# GLO1 (Lactoylglutathione lyase), Homo sapiens [Q04760] (entries 1 to 251 of 1256)

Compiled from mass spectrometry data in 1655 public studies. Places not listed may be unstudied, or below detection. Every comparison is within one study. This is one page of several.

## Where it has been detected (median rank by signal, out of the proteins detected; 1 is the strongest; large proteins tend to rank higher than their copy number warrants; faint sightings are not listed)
- OCI cells  rank 37 of 2900 (1 study)
- HEK293 Flp-In cells  rank 75 of 8400 (1 study)
- Mast97 cells  rank 84 of 8700 (1 study)
- KCNR cells  rank 88 of 8700 (1 study)
- MAST109 cells  rank 89 of 8700 (1 study)
- U-937 cells  rank 73 of 4900 (7 studies, 19 to 670)
- prostate cancer organoids  rank 94 of 7100 (1 study)
- neural retina  rank 32 of 810 (1 study)
- HEK293A cells  rank 77 of 4400 (1 study)
- Flp-In 293 cells  rank 100 of 7700 (1 study)
- articular chondrocytes  rank 110 of 7200 (1 study)
- MDA-MB-415 cells  rank 83 of 4000 (1 study)
- OV81.2 cells  rank 120 of 7200 (1 study)
- tumor-associated macrophages  rank 96 of 4700 (2 studies, 94 to 98)
- telencephalic organoids  rank 110 of 5900 (1 study)
- germinal vesicle oocytes  rank 110 of 6000 (1 study)
- QBI-293 cells  rank 120 of 7000 (1 study)
- THP-1 cells  rank 110 of 4400 (19 studies, middle half 85 to 240)
- CD8+ T cell clones  rank 92 of 2800 (1 study)
- 2-cell embryo  rank 140 of 6100 (1 study)
- pheochromocytoma cells  rank 100 of 3600 (1 study)
- BT40 cells  rank 120 of 4600 (1 study)
- DAOY cells  rank 140 of 5900 (2 studies, 42 to 230)
- HEK293T cells (Homo sapiens with Severe acute respiratory syndrome coronavirus 2)  rank 130 of 5200 (1 study)
- THP-1 cells (Homo sapiens with Mycobacterium marinum)  rank 100 of 3100 (1 study)
- motor cortex  rank 100 of 3000 (1 study)
- THP-1 macrophages  rank 110 of 3200 (11 studies, middle half 80 to 160)
- stem cell-derived islets  rank 130 of 4700 (1 study)
- iPSC-derived midbrain dopaminergic neurons  rank 160 of 6800 (2 studies, 110 to 220)
- hESC-derived organoids  rank 170 of 7200 (1 study)
- OMM2.5 cells  rank 120 of 3400 (1 study)
- HCC1937 cells  rank 140 of 4100 (1 study)
- neural progenitor cells  rank 170 of 5700 (5 studies, 120 to 230)
- THP-1 cells (Homo sapiens with Semliki Forest virus)  rank 160 of 4900 (1 study)
- Huh7 xenograft tumor (Homo sapiens with Mus musculus)  rank 160 of 4400 (1 study)
- cultured adipocytes  rank 190 of 6000 (1 study)
- EGI-1 cells  rank 190 of 5800 (1 study)
- HEK293T cells  rank 180 of 4900 (47 studies, middle half 110 to 340)
- T-REx-293 cells  rank 210 of 7100 (2 studies, 160 to 260)
- iPSC-derived cardiomyocyte differentiation culture  rank 170 of 4400 (1 study)
- prostate tumor xenograft  rank 100 of 1500 (1 study)
- ACH-3P cells  rank 140 of 2600 (1 study)
- HCT-15 cells  rank 200 of 5900 (2 studies, 20 to 390)
- U1 cells (Homo sapiens with Human immunodeficiency virus 1)  rank 220 of 6400 (1 study)
- seminal plasma  rank 75 of 780 (1 study)
- VCaP cells  rank 210 of 6300 (2 studies, 160 to 270)
- aortic smooth muscle cells  rank 200 of 5300 (1 study)
- pancreatic duct-like organoids  rank 200 of 5200 (2 studies, 120 to 270)
- OCI-AML3 cells  rank 180 of 4300 (3 studies, 130 to 290)
- SK-MEL-147 cells  rank 250 of 8000 (1 study)
- OECM-1 cells  rank 230 of 6700 (1 study)
- anterior lens capsule  rank 210 of 5500 (1 study)
- LNCaP cells  rank 200 of 5000 (8 studies, middle half 140 to 270)
- HEK293 cells  rank 210 of 5400 (53 studies, middle half 130 to 300)
- skull bone marrow  rank 190 of 4300 (1 study)
- SeAx cells  rank 170 of 3500 (1 study)
- Ewing sarcoma cells  rank 250 of 7300 (1 study)
- THP-1 macrophages (Homo sapiens with Vaccinia virus)  rank 250 of 7200 (1 study)
- iPSC-derived dopaminergic neurons  rank 280 of 8800 (1 study)
- medulloblastoma  rank 260 of 7700 (2 studies, 250 to 270)
- double-positive cells  rank 230 of 5800 (1 study)
- medulloblastoma tumor  rank 280 of 8300 (1 study)
- lymphoma cell lines  rank 300 of 9100 (1 study)
- neural stem cells  rank 290 of 8400 (2 studies, 150 to 440)
- iPSC-derived astrocytes (Homo sapiens with JC polyomavirus)  rank 280 of 7600 (1 study)
- choroid plexus organoids  rank 250 of 6300 (1 study)
- SK-N-BE(2)-C cells  rank 220 of 4700 (1 study)
- iPSC-derived myoblasts  rank 250 of 5700 (1 study)
- chronic lymphocytic leukemia cells  rank 200 of 3800 (3 studies, 190 to 260)
- DU145 cells  rank 260 of 6200 (2 studies, 240 to 270)
- triple-negative breast cancer cells  rank 160 of 2300 (1 study)
- skin organoid epidermis  rank 280 of 7100 (1 study)
- SaOS-2 cells  rank 250 of 5400 (2 studies, 150 to 350)
- OVCAR-3 cells  rank 290 of 7300 (3 studies, 270 to 420)
- retina  rank 220 of 4100 (2 studies, 190 to 240)
- MFM223 and MDA-MB-231 cells  rank 280 of 6900 (1 study)
- 293T cells  rank 250 of 5400 (2 studies, 140 to 360)
- blastocyst  rank 260 of 5800 (1 study)
- cerebral organoids  rank 250 of 5400 (9 studies, middle half 230 to 450)
- PeTa cells  rank 210 of 3700 (1 study)
- colon cancer cells  rank 270 of 6100 (1 study)
- H1299 cells  rank 300 of 7300 (3 studies, 230 to 1000)
- KKU-100 cells  rank 40 of 130 (1 study)
- OCI-AML2 cells  rank 260 of 5200 (2 studies, 160 to 350)
- retinal pigment epithelium  rank 300 of 7100 (1 study)
- PL45 cells  rank 180 of 2500 (1 study)
- lung adenocarcinoma cells  rank 310 of 7100 (2 studies, 270 to 340)
- epidermis of skin equivalent  rank 220 of 3700 (1 study)
- NCI-H660 cells  rank 360 of 9500 (1 study)
- RD cells  rank 330 of 7700 (2 studies, 230 to 420)
- high-grade glioma  rank 220 of 3500 (2 studies, 86 to 350)
- kidney endothelial cells  rank 350 of 8500 (1 study)
- A2780 cells  rank 290 of 6100 (4 studies, 130 to 510)
- HepaRG cells  rank 180 of 2200 (3 studies, 81 to 320)
- type 2 skeletal muscle fibers  rank 170 of 1900 (1 study)
- lung endothelial cells  rank 350 of 8500 (1 study)
- lentoid bodies  rank 360 of 8700 (1 study)
- SU-DIPGXIII cells  rank 200 of 2600 (1 study)
- LP-1 cells  rank 350 of 8100 (1 study)
- prostate  rank 200 of 2500 (5 studies, 160 to 320)
- differentiated neural progenitor cells  rank 300 of 5900 (1 study)
- PANC-1 and stellate cell co-culture  rank 180 of 2200 (1 study)
- semen  rank 140 of 1300 (2 studies, 110 to 170)
- AC16 cells  rank 320 of 6500 (2 studies, 260 to 370)
- brain endothelial cells  rank 370 of 8500 (1 study)
- soleus muscle  rank 270 of 4700 (2 studies, 180 to 370)
- amygdala  rank 170 of 1700 (1 study)
- 293T cells (Homo sapiens with Severe acute respiratory syndrome coronavirus 2)  rank 350 of 7600 (1 study)
- dental pulp  rank 120 of 870 (1 study)
- IMR-32 cells  rank 230 of 3200 (1 study)
- MKL-1 cells (Homo sapiens with Merkel cell polyomavirus)  rank 260 of 3900 (1 study)
- Merkel cell carcinoma xenograft tumor (Homo sapiens with Mus musculus)  rank 430 of 11000 (1 study)
- HD-MB03 cells  rank 270 of 4300 (2 studies, 200 to 350)
- Expi293F cells  rank 240 of 3400 (1 study)
- hepatic progenitor cells  rank 240 of 3400 (1 study)
- lung microvascular endothelial cells  rank 290 of 4600 (1 study)
- VL-17A cells  rank 330 of 6100 (1 study)
- limbal epithelial stem cells  rank 270 of 4100 (1 study)
- BT-474 cells  rank 330 of 5800 (4 studies, 79 to 840)
- ovary  rank 260 of 3600 (2 studies, 180 to 330)
- neuroepithelial stem cells  rank 240 of 3200 (1 study)
- OKF6/TERT1 cells  rank 280 of 4100 (1 study)
- NCI-H23 cells  rank 320 of 5400 (2 studies, 160 to 480)
- K562 cells  rank 340 of 6000 (22 studies, middle half 210 to 580)
- 143B cells  rank 290 of 4500 (1 study)
- tumor pericytes  rank 330 of 5600 (1 study)
- HGEK-16 gingival keratinocytes (Homo sapiens with Aggregatibacter actinomycetemcomitans)  rank 260 of 3300 (1 study)
- pluripotent stem cells  rank 330 of 5600 (1 study)
- SK-N-BE(2) cells  rank 360 of 6600 (2 studies, 310 to 410)
- HAP1 cells  rank 380 of 7000 (12 studies, middle half 260 to 1200)
- PNT1A cells  rank 330 of 5300 (1 study)
- AMO-1 cells  rank 290 of 3900 (2 studies, 270 to 300)
- BeWo b30 cells  rank 290 of 4000 (1 study)
- HGEK-16 gingival keratinocytes (Homo sapiens with Aggregatibacter aphrophilus)  rank 260 of 3300 (1 study)
- H9 embryonic stem cells  rank 310 of 4600 (1 study)
- dorsolateral prefrontal cortex  rank 240 of 2800 (1 study)
- PLB-985 cells  rank 360 of 5900 (1 study)
- LOUCY cells  rank 280 of 3600 (1 study)
- Panc-1 cells  rank 350 of 5600 (8 studies, middle half 310 to 390)
- endothelial colony forming cells  rank 420 of 8300 (1 study)
- olfactory neuroepithelial cells  rank 250 of 2900 (1 study)
- liver endothelial cells  rank 430 of 8400 (1 study)
- Huh-7 Lunet cells  rank 240 of 2700 (1 study)
- 22Rv1 cells  rank 330 of 5100 (9 studies, middle half 160 to 450)
- differentiated neurons  rank 260 of 3200 (1 study)
- JeKo-1 cells  rank 350 of 5500 (1 study)
- MIA PaCa-2 cells  rank 340 of 5100 (13 studies, middle half 190 to 570)
- ES-2 cells  rank 330 of 4800 (1 study)
- type 1 skeletal muscle fibers  rank 200 of 1900 (1 study)
- WaGa cells (Homo sapiens with Merkel cell polyomavirus)  rank 300 of 4200 (1 study)
- neurons  rank 360 of 5800 (1 study)
- SK-MEL-2 cells  rank 390 of 6600 (1 study)
- BLM cells  rank 420 of 7700 (1 study)
- blood outgrowth endothelial cells  rank 440 of 8300 (1 study)
- MEG-01 cells  rank 410 of 7300 (2 studies)
- SEM cells  rank 440 of 8100 (1 study)
- U251 cells  rank 360 of 5400 (3 studies, 350 to 820)
- pancreatic stellate cells  rank 250 of 2600 (2 studies, 180 to 320)
- OPM-2 cells  rank 440 of 8100 (1 study)
- HGEK-16 gingival keratinocytes (Homo sapiens with Aggregatibacter aphrophilus with Aggregatibacter actinomycetemcomitans)  rank 280 of 3300 (1 study)
- intestinal epithelial cell monolayers  rank 360 of 5500 (1 study)
- epidermal keratinocytes  rank 250 of 2600 (2 studies, 190 to 300)
- ChiPS4 cells  rank 300 of 3900 (1 study)
- OVCAR-8 cells  rank 380 of 6000 (3 studies, 77 to 1700)
- SUP-T1 cells  rank 260 of 2700 (2 studies, 230 to 280)
- trophoblast stem cells  rank 360 of 5200 (2 studies, 240 to 470)
- cardiac endothelial cells  rank 450 of 8400 (1 study)
- AGS cells  rank 360 of 5300 (3 studies, 310 to 620)
- N/TERT keratinocytes  rank 340 of 4700 (1 study)
- NIH:OVCAR-3 cells  rank 350 of 4900 (1 study)
- brainstem organoids  rank 270 of 3000 (1 study)
- Caco-2 cells  rank 330 of 4500 (7 studies, 99 to 1600)
- PC-3 cells  rank 380 of 5800 (10 studies, middle half 310 to 450)
- adrenal gland  rank 400 of 6300 (3 studies, 300 to 1000)
- mobilized peripheral blood CD34+ cells  rank 460 of 8300 (1 study)
- olfactory bulb  rank 280 of 3000 (2 studies, 170 to 380)
- jejunal enteroids  rank 410 of 6700 (1 study)
- RMG-1 cells  rank 260 of 2500 (1 study)
- OVSAHO cells  rank 360 of 5000 (1 study)
- left atrium  rank 370 of 5300 (1 study)
- cholangiocytes  rank 440 of 7500 (1 study)
- HT-29 cells  rank 440 of 7500 (5 studies, 360 to 3200)
- KURAMOCHI cells  rank 370 of 5100 (1 study)
- left ventricle  rank 370 of 5000 (5 studies, 180 to 510)
- MM.1S cells  rank 390 of 5600 (8 studies, middle half 330 to 780)
- LS180 cells  rank 540 of 11000 (1 study)
- MD55A3 cells  rank 460 of 7700 (1 study)
- dentate gyrus  rank 370 of 4900 (1 study)
- SK-MEL-28 cells  rank 440 of 7000 (2 studies, 350 to 530)
- skin tumor  rank 310 of 3500 (2 studies, 280 to 340)
- red blood cells  rank 120 of 490 (7 studies, 73 to 250)
- iPSC-derived midbrain progenitor cells  rank 430 of 6700 (1 study)
- HPB-ALL cells  rank 300 of 3200 (1 study)
- ALL-SIL cells  rank 300 of 3300 (1 study)
- SKOV3-IP1 cells  rank 420 of 6300 (1 study)
- brain organoids (Homo sapiens with Oropouche virus)  rank 390 of 5200 (1 study)
- stem cell-derived cardiomyocyte aggregates  rank 340 of 4000 (1 study)
- SK-OV-3 cells  rank 310 of 3400 (6 studies, 130 to 610)
- cortical neurons  rank 250 of 2200 (1 study)
- articular cartilage  rank 330 of 3800 (2 studies, 280 to 380)
- SK-HEP-1 cells  rank 320 of 3600 (1 study)
- HCT116 cells  rank 380 of 5100 (34 studies, middle half 320 to 560)
- intestinal organoid monolayers (Homo sapiens with microbial community)  rank 430 of 6300 (1 study)
- HMy2.C1R cells  rank 480 of 7700 (1 study)
- jejunal enterocytes  rank 420 of 6200 (1 study)
- RCC4 cells  rank 430 of 6300 (1 study)
- NCH82 cells  rank 280 of 2600 (1 study)
- A549-ACE2 cells (Homo sapiens with Severe acute respiratory syndrome coronavirus 2)  rank 410 of 5700 (3 studies, 320 to 3600)
- HUVEC  rank 440 of 6300 (6 studies, 360 to 1100)
- ECRF24 cells  rank 320 of 3300 (1 study)
- pelvis  rank 410 of 5400 (1 study)
- glioblastoma stem cells  rank 320 of 3400 (1 study)
- stratum corneum  rank 330 of 3500 (1 study)
- white matter  rank 280 of 2600 (5 studies, 180 to 570)
- infrarenal aorta  rank 270 of 2300 (1 study)
- A549-ACE2 cells (Homo sapiens with Severe acute respiratory syndrome-related coronavirus)  rank 420 of 5700 (1 study)
- pancreatic cancer cell lines  rank 330 of 3500 (1 study)
- skeletal muscle  rank 260 of 2100 (17 studies, middle half 210 to 300)
- ReN-derived astrocytes  rank 270 of 2300 (1 study)
- pluripotent stem cell-derived neurons  rank 360 of 4100 (1 study)
- DKFZ-BT40 cells  rank 430 of 5600 (1 study)
- patient-derived glioblastoma cells  rank 360 of 4100 (1 study)
- alveolar type 2 epithelial cells  rank 290 of 2600 (1 study)
- IMR-90 cells  rank 490 of 7500 (1 study)
- SW48 cells  rank 330 of 3400 (1 study)
- brainstem  rank 360 of 4000 (1 study)
- UPMD2 cells  rank 320 of 3200 (1 study)
- BEAS-2B cells  rank 290 of 2500 (3 studies, 200 to 380)
- KARPAS-45 cells  rank 330 of 3400 (1 study)
- vertebra  rank 440 of 5700 (1 study)
- A549-ACE2 cells  rank 440 of 5700 (3 studies, 340 to 3800)
- aortic valve  rank 360 of 3800 (1 study)
- hTERT RPE-1 cells  rank 490 of 7100 (3 studies, 490 to 1500)
- head and neck squamous cell carcinoma tumor  rank 560 of 9200 (1 study)
- IGROV1 cells  rank 420 of 5200 (1 study)
- DLD-1 cells  rank 380 of 4200 (8 studies, middle half 260 to 430)
- NCI-H2030 cells  rank 440 of 5600 (2 studies, 390 to 490)
- MDA-MB-436 cells  rank 240 of 1600 (1 study)
- HEL cells  rank 440 of 5500 (1 study)
- urothelial cells  rank 510 of 7500 (1 study)
- HT-1080 cells  rank 420 of 5000 (5 studies, 240 to 800)
- meningioma  rank 190 of 1100 (3 studies, 160 to 410)
- white blood cells  rank 270 of 2100 (2 studies, 260 to 290)
- SH-SY5Y cells  rank 500 of 7100 (16 studies, middle half 380 to 580)
- urothelial cells (Homo sapiens with BK polyomavirus)  rank 520 of 7500 (1 study)
- colon submucosa/wall  rank 330 of 3000 (1 study)
- jejunal mucosa  rank 480 of 6400 (1 study)
- urinary bladder  rank 400 of 4600 (1 study)
- vertebra bone marrow  rank 440 of 5400 (1 study)
- oocytes  rank 260 of 1900 (1 study)
- cancer-associated fibroblasts  rank 490 of 6700 (2 studies, 250 to 730)